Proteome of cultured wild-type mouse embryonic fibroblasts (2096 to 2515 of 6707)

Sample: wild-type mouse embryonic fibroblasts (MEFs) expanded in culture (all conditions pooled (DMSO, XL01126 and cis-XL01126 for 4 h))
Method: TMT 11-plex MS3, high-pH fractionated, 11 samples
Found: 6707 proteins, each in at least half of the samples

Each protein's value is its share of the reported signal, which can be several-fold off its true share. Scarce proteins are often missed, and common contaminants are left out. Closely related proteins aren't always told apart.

| gene | protein name | abundance (ppm) |
| --- | --- | --- |
| Ripk2 | Receptor-interacting serine/threonine-protein kinase 2 | 78 |
| Grb2 | Growth factor receptor-bound protein 2 | 78 |
| Taok1 | Serine/threonine-protein kinase TAO1 | 78 |
| Adpgk | ADP-dependent glucokinase | 78 |
| Diaph2 | Protein diaphanous homolog 2 | 78 |
| Ripor1 | Rho family-interacting cell polarization regulator 1 | 78 |
| Atp6v0d1 | V-type proton ATPase subunit d 1 | 78 |
| Lgmn | Legumain | 78 |
| Ctsz | Cathepsin Z | 78 |
| Snx17 | Sorting nexin-17 | 78 |
| Rbpms2 | RNA-binding protein with multiple splicing 2 | 78 |
| Ston1 | Stonin-1 | 78 |
| Mtx1 | Metaxin-1 | 78 |
| Stx5 | Syntaxin-5 | 78 |
| Pigs | GPI-anchor transamidase component PIGS | 77 |
| Q91WE4 | UPF0729 protein C18orf32 homolog | 77 |
| Sdf2 | Stromal cell-derived factor 2 | 77 |
| Tiprl | TIP41-like protein | 77 |
| Commd3 | COMM domain-containing protein 3 | 77 |
| Tbl3 | Transducin beta-like protein 3 | 77 |
| Nop16 | Nucleolar protein 16 | 77 |
| Dnttip2 | Deoxynucleotidyltransferase terminal-interacting protein 2 | 77 |
| Stxbp3 | Syntaxin-binding protein 3 | 77 |
| Pgrmc2 | Membrane-associated progesterone receptor component 2 | 77 |
| Lats1 | Serine/threonine-protein kinase LATS1 | 77 |
| Mtres1 | Mitochondrial transcription rescue factor 1 | 77 |
| Adcy6 | Adenylate cyclase type 6 | 77 |
| Hspa13 | Heat shock 70 kDa protein 13 | 76 |
| Caskin2 | Caskin-2 | 76 |
| Hbs1l | HBS1-like protein | 76 |
| Cc2d1a | Coiled-coil and C2 domain-containing protein 1A | 76 |
| Rbm22 | Pre-mRNA-splicing factor RBM22 | 76 |
| Col4a2 | Collagen alpha-2(IV) chain | 76 |
| Dctn3 | Dynactin subunit 3 | 76 |
| Hm13 | Signal peptide peptidase | 76 |
| Rab31 | Ras-related protein Rab-31 | 76 |
| Aldh6a1 | Methylmalonate-semialdehyde/malonate-semialdehyde dehydrogenase [acylating], mitochondrial | 76 |
| Snx18 | Sorting nexin-18 | 76 |
| Synj2bp | Synaptojanin-2-binding protein | 76 |
| Rictor | Rapamycin-insensitive companion of mTOR | 76 |
| Nck1 | SH2/SH3 adapter protein Nck1 | 76 |
| Impdh1 | Inosine-5'-monophosphate dehydrogenase 1 | 76 |
| Pum3 | Pumilio homolog 3 | 76 |
| Haus7 | HAUS augmin-like complex subunit 7 | 76 |
| Apmap | Adipocyte plasma membrane-associated protein | 76 |
| Rras2 | Ras-related protein R-Ras2 | 76 |
| Bcap29 | B-cell receptor-associated protein 29 | 76 |
| Mrto4 | mRNA turnover protein 4 homolog | 75 |
| Plcd3 | 1-phosphatidylinositol 4,5-bisphosphate phosphodiesterase delta-3 | 75 |
| Gmpr2 | GMP reductase 2 | 75 |
| Bysl | Bystin | 75 |
| Ppp6r3 | Serine/threonine-protein phosphatase 6 regulatory subunit 3 | 75 |
| Atox1 | Copper transport protein ATOX1 | 75 |
| Uaca | Uveal autoantigen with coiled-coil domains and ankyrin repeats | 75 |
| Fah | Fumarylacetoacetase | 75 |
| Appl1 | DCC-interacting protein 13-alpha | 75 |
| Smu1 | WD40 repeat-containing protein SMU1 | 75 |
| Dvl2 | Segment polarity protein dishevelled homolog DVL-2 | 75 |
| Fundc2 | FUN14 domain-containing protein 2 | 75 |
| Tbc1d9b | TBC1 domain family member 9B | 75 |
| Tcea1 | Transcription elongation factor A protein 1 | 75 |
| Snx27 | Sorting nexin-27 | 75 |
| Pc | Pyruvate carboxylase, mitochondrial | 74 |
| Slc7a1 | High affinity cationic amino acid transporter 1 | 74 |
| Maob | Amine oxidase [flavin-containing] B | 74 |
| Fam98a | Protein FAM98A | 74 |
| Smad4 | Mothers against decapentaplegic homolog 4 | 74 |
| Bcat1 | Branched-chain-amino-acid aminotransferase, cytosolic | 74 |
| Armc6 | Armadillo repeat-containing protein 6 | 74 |
| Ythdf3 | YTH domain-containing family protein 3 | 74 |
| Npc2 | NPC intracellular cholesterol transporter 2 | 74 |
| Fam162a | Protein FAM162A | 74 |
| Ergic1 | Endoplasmic reticulum-Golgi intermediate compartment protein 1 | 74 |
| Neo1 | Neogenin | 74 |
| Cpq | Carboxypeptidase Q | 74 |
| Mbd3 | Methyl-CpG-binding domain protein 3 | 74 |
| Sbno1 | Protein strawberry notch homolog 1 | 74 |
| Vrk1 | Serine/threonine-protein kinase VRK1 | 74 |
| Cd47 | Leukocyte surface antigen CD47 | 74 |
| Ddi2 | Protein DDI1 homolog 2 | 74 |
| Apbb2 | Amyloid beta precursor protein binding family B member 2 | 74 |
| Atl2 | Atlastin-2 | 74 |
| Hint1 | Adenosine 5'-monophosphoramidase HINT1 | 74 |
| Pbrm1 | Protein polybromo-1 | 74 |
| Metap1 | Methionine aminopeptidase 1 | 74 |
| Fam177a1 | Protein FAM177A1 | 74 |
| Pbdc1 | Protein PBDC1 | 74 |
| Gga2 | ADP-ribosylation factor-binding protein GGA2 | 74 |
| Hspa4l | Heat shock 70 kDa protein 4L | 73 |
| Hs1bp3 | HCLS1-binding protein 3 | 73 |
| Dhrs1 | Dehydrogenase/reductase SDR family member 1 | 73 |
| Nab2 | NGFI-A-binding protein 2 | 73 |
| Dpp9 | Dipeptidyl peptidase 9 | 73 |
| Dock5 | Dedicator of cytokinesis protein 5 | 73 |
| Mrps23 | Small ribosomal subunit protein mS23 | 73 |
| Uchl3/Uchl4 | Ubiquitin carboxyl-terminal hydrolase isozyme L3 | 73 |
| Itga1 | Integrin alpha-1 | 73 |
| Ints1 | Integrator complex subunit 1 | 73 |
| Cotl1 | Coactosin-like protein | 73 |
| Psme3 | Proteasome activator complex subunit 3 | 73 |
| Ppp2r1b | Serine/threonine-protein phosphatase 2A 65 kDa regulatory subunit A beta isoform | 73 |
| Mapk14 | Mitogen-activated protein kinase 14 | 73 |
| Sbf1 | Myotubularin-related protein 5 | 73 |
| Elp3 | Elongator complex protein 3 | 73 |
| Thumpd1 | THUMP domain-containing protein 1 | 73 |
| Tpx2 | Targeting protein for Xklp2 | 72 |
| Cep290 | Centrosomal protein of 290 kDa | 72 |
| Chmp1b1 | Charged multivesicular body protein 1B1 | 72 |
| Vps33a | Vacuolar protein sorting-associated protein 33A | 72 |
| Ltbp1 | Latent-transforming growth factor beta-binding protein 1 | 72 |
| Hnrnph2 | Heterogeneous nuclear ribonucleoprotein H2 | 72 |
| Lrrc8a | Volume-regulated anion channel subunit LRRC8A | 72 |
| Bri3bp | BRI3-binding protein | 72 |
| Nf1 | Neurofibromin | 72 |
| Man2b1 | Lysosomal alpha-mannosidase | 72 |
| Wapl | Wings apart-like protein homolog | 72 |
| Fkbp1a | Peptidyl-prolyl cis-trans isomerase FKBP1A | 72 |
| Kif3a | Kinesin-like protein KIF3A | 72 |
| Dpp7 | Dipeptidyl peptidase 2 | 72 |
| Mmut | Methylmalonyl-CoA mutase, mitochondrial | 72 |
| Slc25a20 | Mitochondrial carnitine/acylcarnitine carrier protein | 72 |
| Slc12a7 | Solute carrier family 12 member 7 | 72 |
| Cdk2 | Cyclin-dependent kinase 2 | 72 |
| Cdk13 | Cyclin-dependent kinase 13 | 72 |
| Gna13 | Guanine nucleotide-binding protein subunit alpha-13 | 72 |
| Prcp | Lysosomal Pro-X carboxypeptidase | 72 |
| Atp1b1 | Sodium/potassium-transporting ATPase subunit beta-1 | 72 |
| Hibadh | 3-hydroxyisobutyrate dehydrogenase, mitochondrial | 72 |
| Czib | CXXC motif containing zinc binding protein | 71 |
| Fhip2a | FHF complex subunit HOOK interacting protein 2A | 71 |
| Msh6 | DNA mismatch repair protein Msh6 | 71 |
| Trmt6 | tRNA (adenine(58)-N(1))-methyltransferase non-catalytic subunit TRM6 | 71 |
| Ppp4r1 | Serine/threonine-protein phosphatase 4 regulatory subunit 1 | 71 |
| Ubxn6 | UBX domain-containing protein 6 | 71 |
| Ano10 | Anoctamin-10 | 71 |
| Dip2b | Disco-interacting protein 2 homolog B | 71 |
| Strn | Striatin | 71 |
| Sfr1 | Swi5-dependent recombination DNA repair protein 1 homolog | 71 |
| Pnkp | Bifunctional polynucleotide phosphatase/kinase | 71 |
| Cdc16 | Cell division cycle protein 16 homolog | 71 |
| Smarce1 | SWI/SNF-related matrix-associated actin-dependent regulator of chromatin subfamily E member 1 | 71 |
| Ivd | Isovaleryl-CoA dehydrogenase, mitochondrial | 71 |
| Impact | Protein IMPACT | 71 |
| Cpsf1 | Cleavage and polyadenylation specificity factor subunit 1 | 71 |
| Bcas2 | Pre-mRNA-splicing factor SPF27 | 71 |
| Rbfox2/Rbfox1 | RNA binding protein fox-1 homolog 2 | 71 |
| Chid1 | Chitinase domain-containing protein 1 | 71 |
| Wipi2 | WD repeat domain phosphoinositide-interacting protein 2 | 71 |
| Ranbp1 | Ran-specific GTPase-activating protein | 71 |
| Tmed3 | Transmembrane emp24 domain-containing protein 3 | 71 |
| Dcaf8 | DDB1- and CUL4-associated factor 8 | 70 |
| Ttc39b | Tetratricopeptide repeat protein 39B | 70 |
| Itch | E3 ubiquitin-protein ligase Itchy | 70 |
| Klc3 | Kinesin light chain 3 | 70 |
| Elp4 | Elongator complex protein 4 | 70 |
| Nup188 | Nucleoporin NUP188 | 70 |
| Cers2 | Ceramide synthase 2 | 70 |
| Ncaph | Condensin complex subunit 2 | 70 |
| Vps36 | Vacuolar protein-sorting-associated protein 36 | 70 |
| Fndc3a | Fibronectin type-III domain-containing protein 3A | 70 |
| Lclat1 | Lysocardiolipin acyltransferase 1 | 70 |
| Tbc1d1 | TBC1 domain family member 1 | 70 |
| Tecr | Very-long-chain enoyl-CoA reductase | 70 |
| Plcg1 | 1-phosphatidylinositol 4,5-bisphosphate phosphodiesterase gamma-1 | 70 |
| Nfs1 | Cysteine desulfurase | 70 |
| Reep5 | Receptor expression-enhancing protein 5 | 70 |
| Celf1 | CUGBP Elav-like family member 1 | 70 |
| Samd9l | Sterile alpha motif domain-containing protein 9-like | 70 |
| Nptn | Neuroplastin | 70 |
| Vps53 | Vacuolar protein sorting-associated protein 53 homolog | 70 |
| Fau | Ubiquitin-like FUBI-ribosomal protein eS30 fusion protein | 70 |
| Mrpl37 | Large ribosomal subunit protein mL37 | 69 |
| Ppm1b | Protein phosphatase 1B | 69 |
| Shoc2 | Leucine-rich repeat protein SHOC-2 | 69 |
| Mphosph10 | U3 small nucleolar ribonucleoprotein protein MPP10 | 69 |
| Irf2bpl | Probable E3 ubiquitin-protein ligase IRF2BPL | 69 |
| Fnta | Protein farnesyltransferase/geranylgeranyltransferase type-1 subunit alpha | 69 |
| Sephs1 | Selenide, water dikinase 1 | 69 |
| Lsm2 | U6 snRNA-associated Sm-like protein LSm2 | 69 |
| Rasa4 | Ras GTPase-activating protein 4 | 69 |
| Adgrl2 | Adhesion G protein-coupled receptor L2 | 69 |
| Urod | Uroporphyrinogen decarboxylase | 69 |
| Gale | UDP-glucose 4-epimerase | 69 |
| Acat2 | Acetyl-CoA acetyltransferase, cytosolic | 69 |
| Xrn1 | 5'-3' exoribonuclease 1 | 69 |
| Psip1 | PC4 and SFRS1-interacting protein | 68 |
| Utp15 | U3 small nucleolar RNA-associated protein 15 homolog | 68 |
| Upf2 | Regulator of nonsense transcripts 2 | 68 |
| Pcnp | PEST proteolytic signal-containing nuclear protein | 68 |
| Rab12 | Ras-related protein Rab-12 | 68 |
| Gtpbp1 | GTP-binding protein 1 | 68 |
| Ehbp1 | EH domain-binding protein 1 | 68 |
| Get4 | Golgi to ER traffic protein 4 homolog | 68 |
| Poglut3 | Protein O-glucosyltransferase 3 | 68 |
| Grk2 | Beta-adrenergic receptor kinase 1 | 68 |
| Notch2 | Neurogenic locus notch homolog protein 2 | 68 |
| Akr1e2 | 1,5-anhydro-D-fructose reductase | 68 |
| Gemin5 | Gem-associated protein 5 | 68 |
| Ube2d1 | Ubiquitin-conjugating enzyme E2 D1 | 68 |
| Klc2 | Kinesin light chain 2 | 68 |
| Babam2 | BRISC and BRCA1-A complex member 2 | 67 |
| Samm50 | Sorting and assembly machinery component 50 homolog | 67 |
| Ripk1 | Receptor-interacting serine/threonine-protein kinase 1 | 67 |
| Sh3bp4 | SH3 domain-binding protein 4 | 67 |
| Iah1 | Isoamyl acetate-hydrolyzing esterase 1 homolog | 67 |
| Sdf2l1 | Stromal cell-derived factor 2-like protein 1 | 67 |
| Git1 | ARF GTPase-activating protein GIT1 | 67 |
| Ndufa13 | NADH dehydrogenase [ubiquinone] 1 alpha subcomplex subunit 13 | 67 |
| Tia1 | Cytotoxic granule associated RNA binding protein TIA1 | 67 |
| Golim4 | Golgi integral membrane protein 4 | 67 |
| Kpna1 | Importin subunit alpha-5 | 67 |
| Arfgef1 | Brefeldin A-inhibited guanine nucleotide-exchange protein 1 | 67 |
| Gyg1 | Glycogenin-1 | 67 |
| Pdk3 | [Pyruvate dehydrogenase (acetyl-transferring)] kinase isozyme 3, mitochondrial | 67 |
| Pcyt1a | Choline-phosphate cytidylyltransferase A | 67 |
| Hmbs | Porphobilinogen deaminase | 66 |
| U2af1 | Splicing factor U2AF 35 kDa subunit | 66 |
| Tbcc | Tubulin-specific chaperone C | 66 |
| Stk3 | Serine/threonine-protein kinase 3 | 66 |
| Os9 | Protein OS-9 | 66 |
| Cwc15 | Spliceosome-associated protein CWC15 homolog | 66 |
| Homer3 | Homer protein homolog 3 | 66 |
| Epb41l1 | Band 4.1-like protein 1 | 66 |
| Fto | Alpha-ketoglutarate-dependent dioxygenase FTO | 66 |
| Nudt9 | ADP-ribose pyrophosphatase, mitochondrial | 66 |
| Cacna2d1 | Voltage-dependent calcium channel subunit alpha-2/delta-1 | 66 |
| Zc3h11a | Zinc finger CCCH domain-containing protein 11A | 66 |
| Eml2 | Echinoderm microtubule-associated protein-like 2 | 66 |
| Rab32 | Ras-related protein Rab-32 | 66 |
| Pef1 | Peflin | 66 |
| Acap2 | Arf-GAP with coiled-coil, ANK repeat and PH domain-containing protein 2 | 66 |
| Zwint | Outer kinetochore KNL1 complex subunit ZWINT | 66 |
| Ube2h | Ubiquitin-conjugating enzyme E2 H | 66 |
| Wdfy3 | WD repeat and FYVE domain-containing protein 3 | 66 |
| Bles03 | UPF0696 protein C11orf68 homolog | 66 |
| Atp6ap1 | V-type proton ATPase subunit S1 | 66 |
| Srsf4 | Serine/arginine-rich splicing factor 4 | 66 |
| Psme2 | Proteasome activator complex subunit 2 | 66 |
| Mindy3 | Ubiquitin carboxyl-terminal hydrolase MINDY-3 | 66 |
| Ewsr1 | RNA-binding protein EWS | 65 |
| Kif15 | Kinesin-like protein KIF15 | 65 |
| Gpx7 | Glutathione peroxidase 7 | 65 |
| Prkaa1 | 5'-AMP-activated protein kinase catalytic subunit alpha-1 | 65 |
| Otud7b | OTU domain-containing protein 7B | 65 |
| Rida | 2-iminobutanoate/2-iminopropanoate deaminase | 65 |
| Bsg | Basigin | 65 |
| Sorbs3 | Vinexin | 65 |
| Mtmr6 | Phosphatidylinositol-3,5-bisphosphate 3-phosphatase MTMR6 | 65 |
| Gopc | Golgi-associated PDZ and coiled-coil motif-containing protein | 65 |
| Ube2o | (E3-independent) E2 ubiquitin-conjugating enzyme UBE2O | 65 |
| Arhgef7 | Rho guanine nucleotide exchange factor 7 | 65 |
| Nek9 | Serine/threonine-protein kinase Nek9 | 65 |
| Lsg1 | Large subunit GTPase 1 homolog | 65 |
| Tradd | Tumor necrosis factor receptor type 1-associated DEATH domain protein | 65 |
| Camsap1 | Calmodulin-regulated spectrin-associated protein 1 | 65 |
| Stx4 | Syntaxin-4 | 65 |
| Alg5 | Dolichyl-phosphate beta-glucosyltransferase | 65 |
| Commd5 | COMM domain-containing protein 5 | 65 |
| Ndufaf2 | NADH dehydrogenase [ubiquinone] 1 alpha subcomplex assembly factor 2 | 65 |
| Eif4e | Eukaryotic translation initiation factor 4E | 64 |
| Uchl5 | Ubiquitin carboxyl-terminal hydrolase isozyme L5 | 64 |
| Chmp1a | Charged multivesicular body protein 1a | 64 |
| Hmgn2 | Non-histone chromosomal protein HMG-17 | 64 |
| Xab2 | Pre-mRNA-splicing factor SYF1 | 64 |
| Chmp2b | Charged multivesicular body protein 2b | 64 |
| Sdcbp | Syntenin-1 | 64 |
| Tsfm | Elongation factor Ts, mitochondrial | 64 |
| Rrm2 | Ribonucleoside-diphosphate reductase subunit M2 | 64 |
| Sfxn3 | Sideroflexin-3 | 64 |
| Hmga1 | High mobility group protein HMG-I/HMG-Y | 64 |
| Mob4 | MOB-like protein phocein | 64 |
| Exoc3 | Exocyst complex component 3 | 64 |
| Acox1 | Peroxisomal acyl-coenzyme A oxidase 1 | 64 |
| Vps11 | Vacuolar protein sorting-associated protein 11 homolog | 64 |
| Ppt1 | Palmitoyl-protein thioesterase 1 | 64 |
| Hexa | Beta-hexosaminidase subunit alpha | 64 |
| Ctcf | Transcriptional repressor CTCF | 64 |
| Rpl22 | Large ribosomal subunit protein eL22 | 64 |
| Cbx1 | Chromobox protein homolog 1 | 63 |
| Arhgef17 | Rho guanine nucleotide exchange factor 17 | 63 |
| Tbl2 | Transducin beta-like protein 2 | 63 |
| Msrb3 | Methionine-R-sulfoxide reductase B3, mitochondrial | 63 |
| Msh2 | DNA mismatch repair protein Msh2 | 63 |
| Cbl | E3 ubiquitin-protein ligase CBL | 63 |
| Mospd2 | Motile sperm domain-containing protein 2 | 63 |
| Foxp1 | Forkhead box protein P1 | 63 |
| Sarnp | SAP domain-containing ribonucleoprotein | 63 |
| Anapc2 | Anaphase-promoting complex subunit 2 | 63 |
| Sqle | Squalene monooxygenase | 63 |
| Commd8 | COMM domain-containing protein 8 | 63 |
| Utp14a | U3 small nucleolar RNA-associated protein 14 homolog A | 63 |
| Tax1bp3 | Tax1-binding protein 3 | 63 |
| Tcf25 | Ribosome quality control complex subunit TCF25 | 63 |
| Enoph1 | Enolase-phosphatase E1 | 63 |
| Ncdn | Neurochondrin | 63 |
| Vamp3 | Vesicle-associated membrane protein 3 | 63 |
| Rbm15 | RNA-binding protein 15 | 63 |
| Arhgap35 | Rho GTPase-activating protein 35 | 63 |
| Luzp2 | Leucine zipper protein 2 | 63 |
| Fnbp1 | Formin-binding protein 1 | 63 |
| Ppig | Peptidyl-prolyl cis-trans isomerase G | 63 |
| Bag2 | BAG family molecular chaperone regulator 2 | 63 |
| Prmt3 | Protein arginine N-methyltransferase 3 | 63 |
| Gnai3 | Guanine nucleotide-binding protein G(i) subunit alpha-3 | 63 |
| Dcun1d1 | DCN1-like protein 1 | 62 |
| Ranbp3 | Ran-binding protein 3 | 62 |
| Atp6v0a2 | V-type proton ATPase 116 kDa subunit a 2 | 62 |
| Sptlc1 | Serine palmitoyltransferase 1 | 62 |
| Atp6v1d | V-type proton ATPase subunit D | 62 |
| Cisd1 | CDGSH iron-sulfur domain-containing protein 1 | 62 |
| Snx30 | Sorting nexin-30 | 62 |
| Zswim8 | Zinc finger SWIM domain-containing protein 8 | 62 |
| Mbnl1 | Muscleblind-like protein 1 | 62 |
| Lsm8 | U6 snRNA-associated Sm-like protein LSm8 | 62 |
| Yes1 | Tyrosine-protein kinase Yes | 62 |
| Nvl | Nuclear valosin-containing protein-like | 62 |
| Rnf20 | E3 ubiquitin-protein ligase BRE1A | 62 |
| Gpt2 | Alanine aminotransferase 2 | 62 |
| Mvd | Diphosphomevalonate decarboxylase | 62 |
| Pik3cb | Phosphatidylinositol 4,5-bisphosphate 3-kinase catalytic subunit beta isoform | 62 |
| Msi2 | RNA-binding protein Musashi homolog 2 | 62 |
| Ikbkb | Inhibitor of nuclear factor kappa-B kinase subunit beta | 62 |
| Sdf4 | 45 kDa calcium-binding protein | 62 |
| Gpx8 | Probable glutathione peroxidase 8 | 62 |
| Stom | Stomatin | 62 |
| Mxra7 | Matrix-remodeling-associated protein 7 | 61 |
| Ca13 | Carbonic anhydrase 13 | 61 |
| Vamp7 | Vesicle-associated membrane protein 7 | 61 |
| Mgat2 | Alpha-1,6-mannosyl-glycoprotein 2-beta-N-acetylglucosaminyltransferase | 61 |
| Pdcd6 | Programmed cell death protein 6 | 61 |
| Las1l | Ribosomal biogenesis protein LAS1L | 61 |
| Rrp1 | Ribosomal RNA processing protein 1 homolog A | 61 |
| Acyp1 | Acylphosphatase-1 | 61 |
| Rpl38 | Large ribosomal subunit protein eL38 | 61 |
| Rabggta | Geranylgeranyl transferase type-2 subunit alpha | 61 |
| Fkbp5 | Peptidyl-prolyl cis-trans isomerase FKBP5 | 61 |
| Atp2c1 | Calcium-transporting ATPase type 2C member 1 | 61 |
| Vps52 | Vacuolar protein sorting-associated protein 52 homolog | 61 |
| Magt1 | Dolichyl-diphosphooligosaccharide--protein glycosyltransferase subunit MAGT1 | 61 |
| Cryzl1 | Quinone oxidoreductase-like protein 1 | 61 |
| Ergic3 | Endoplasmic reticulum-Golgi intermediate compartment protein 3 | 61 |
| Aaas | Aladin | 61 |
| Pak1 | Serine/threonine-protein kinase PAK 1 | 61 |
| Snrpb/Snrpn | Small nuclear ribonucleoprotein-associated protein B | 61 |
| Bcar1 | Breast cancer anti-estrogen resistance protein 1 | 61 |
| Pdcd10 | Programmed cell death protein 10 | 61 |
| Wdr46 | WD repeat-containing protein 46 | 61 |
| Pcyox1l | Prenylcysteine oxidase 1-like | 61 |
| Itsn2 | Intersectin-2 | 61 |
| Smpd4 | Sphingomyelin phosphodiesterase 4 | 61 |
| Mif | Macrophage migration inhibitory factor | 61 |
| Colec12 | Collectin-12 | 61 |
| Rab22a | Ras-related protein Rab-22A | 61 |
| Sh3pxd2a | SH3 and PX domain-containing protein 2A | 61 |
| Gipc1 | PDZ domain-containing protein GIPC1 | 61 |
| Epdr1 | Mammalian ependymin-related protein 1 | 61 |
| Cyfip2 | Cytoplasmic FMR1-interacting protein 2 | 61 |
| Wls | Protein wntless homolog | 61 |
| Abi1 | Abl interactor 1 | 61 |
| Sin3a | Paired amphipathic helix protein Sin3a | 61 |
| Spag7 | Sperm-associated antigen 7 | 61 |
| Sun1 | SUN domain-containing protein 1 | 60 |
| Mcmbp | Mini-chromosome maintenance complex-binding protein | 60 |
| Ppp1r10 | Serine/threonine-protein phosphatase 1 regulatory subunit 10 | 60 |
| Akap13 | A-kinase anchor protein 13 | 60 |
| Sh3glb2 | Endophilin-B2 | 60 |
| Ebna1bp2 | Probable rRNA-processing protein EBP2 | 60 |
| Rpf2 | Ribosome production factor 2 homolog | 60 |
| Mrps31 | Small ribosomal subunit protein mS31 | 60 |
| Mpst | 3-mercaptopyruvate sulfurtransferase | 60 |
| Htatsf1 | 17S U2 SnRNP complex component HTATSF1 | 60 |
| Clpp | ATP-dependent Clp protease proteolytic subunit, mitochondrial | 60 |
| Ddx20 | Probable ATP-dependent RNA helicase DDX20 | 60 |
| Skt | Sickle tail protein | 60 |
| Lamb2 | Laminin subunit beta-2 | 60 |
| Cul4a | Cullin-4A | 60 |
| Llgl1 | Lethal(2) giant larvae protein homolog 1 | 60 |
| Fgd3 | FYVE, RhoGEF and PH domain-containing protein 3 | 60 |
| Mccc2 | Methylcrotonoyl-CoA carboxylase beta chain, mitochondrial | 60 |
| Ccdc25 | Coiled-coil domain-containing protein 25 | 60 |
| Hdac1 | Histone deacetylase 1 | 60 |
| Aldh16a1 | Aldehyde dehydrogenase family 16 member A1 | 60 |
| Acsl5 | Long-chain-fatty-acid--CoA ligase 5 | 60 |
| Kdm1a | Lysine-specific histone demethylase 1A | 60 |
| Hadh | Hydroxyacyl-coenzyme A dehydrogenase, mitochondrial | 60 |
| Gar1 | H/ACA ribonucleoprotein complex subunit 1 | 60 |
| Usp16 | Ubiquitin carboxyl-terminal hydrolase 16 | 60 |
| Pno1 | RNA-binding protein PNO1 | 60 |
| Arid1a | AT-rich interactive domain-containing protein 1A | 60 |
| Nmt2 | Glycylpeptide N-tetradecanoyltransferase 2 | 60 |
| Tspan6 | Tetraspanin-6 | 60 |
| Rxylt1 | Ribitol-5-phosphate xylosyltransferase 1 | 60 |
| Vps39 | Vam6/Vps39-like protein | 59 |
| Itga8 | Integrin alpha-8 | 59 |
| Atp5pf | ATP synthase peripheral stalk subunit F6, mitochondrial | 59 |
| Eef1e1 | Eukaryotic translation elongation factor 1 epsilon-1 | 59 |
| Dok1 | Docking protein 1 | 59 |
| Prkacb | cAMP-dependent protein kinase catalytic subunit beta | 59 |
| Atg2b | Autophagy-related protein 2 homolog B | 59 |
| Rwdd1 | RWD domain-containing protein 1 | 59 |
| Cfap36 | Cilia- and flagella-associated protein 36 | 59 |
| Stk4 | Serine/threonine-protein kinase 4 | 59 |
| Hdac6 | Protein deacetylase HDAC6 | 59 |
| Ggcx | Vitamin K-dependent gamma-carboxylase | 59 |
| Wbp2 | WW domain-binding protein 2 | 59 |
| Mrps7 | Small ribosomal subunit protein uS7m | 59 |
| Msto1 | Protein misato homolog 1 | 59 |
| Rbms1 | RNA-binding motif, single-stranded-interacting protein 1 | 59 |
| Slc27a4 | Long-chain fatty acid transport protein 4 | 59 |
| Sccpdh | Saccharopine dehydrogenase-like oxidoreductase | 58 |
| Optn | Optineurin | 58 |
| Ctdp1 | RNA polymerase II subunit A C-terminal domain phosphatase | 58 |
| Dido1 | Death-inducer obliterator 1 | 58 |
| Tubg1 | Tubulin gamma-1 chain | 58 |
| Rbbp9 | Serine hydrolase RBBP9 | 58 |
| Ttc27 | Tetratricopeptide repeat protein 27 | 58 |
| Cth | Cystathionine gamma-lyase | 58 |
| Impa2 | Inositol monophosphatase 2 | 58 |
| Mrps25 | Small ribosomal subunit protein mS25 | 58 |
| Rbp1 | Retinol-binding protein 1 | 58 |